## SET SET nuclear proto-oncogene in Equus caballus [A0A5F5PI68]

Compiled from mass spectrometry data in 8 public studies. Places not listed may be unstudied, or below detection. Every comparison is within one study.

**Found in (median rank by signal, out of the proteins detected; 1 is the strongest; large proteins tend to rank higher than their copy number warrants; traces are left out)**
* superficial digital flexor tendon [#310 of 4600 (1 study)]
* deep digital flexor tendon [#360 of 3900 (1 study)]
* common digital extensor tendon [#380 of 3800 (1 study)]
* endometrium [#270 of 2000 (1 study)]
* articular cartilage [#620 of 3000 (1 study)]
* myofibroblasts [#690 of 3200 (1 study)]
* yolk sac fluid [#340 of 660 (1 study)]
* right ventricle [#980 of 4600 (1 study)]
* right atrium [#960 of 3900 (2 studies, 910 to 1000)]
* left ventricle [#1100 of 3600 (2 studies, 910 to 1200)]
* left atrium [#1200 of 3100 (3 studies, 1000 to 1300)]